# SPP1 (Osteopontin), Sus scrofa

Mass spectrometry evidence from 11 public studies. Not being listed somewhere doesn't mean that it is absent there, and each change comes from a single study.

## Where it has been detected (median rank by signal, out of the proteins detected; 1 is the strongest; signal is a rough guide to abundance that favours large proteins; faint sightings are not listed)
- maxillary alveolar bone; rank 28 of 430 (1 study)
- cerebrospinal fluid; rank 53 of 740 (1 study)
- mandibular alveolar bone; rank 46 of 400 (1 study)
- WSL-R cells; rank 110 of 390 (1 study)
- WSL cells; rank 540 of 3300 (2 studies, 250 to 840)
- blood plasma; rank 380 of 1000 (1 study)
- anterior pituitary cells; rank 1300 of 6400 (1 study)
- pancreatic ductal organoids; rank 4300 of 8300 (1 study)

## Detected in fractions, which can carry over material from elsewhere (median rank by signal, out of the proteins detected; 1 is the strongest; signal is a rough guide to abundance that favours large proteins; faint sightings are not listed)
- blood plasma, depleted of abundant proteins; rank 190 of 1100 (1 study)

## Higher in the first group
- adenohypophysis of 6-month-old pigs | GHR knockout vs wild type | 2.8x (n=4)
- skeletal muscle of domestic pigs | DMD exon 52 deletion vs wild type, younger than 1 week | quantified only in DMD <1 week (n=4)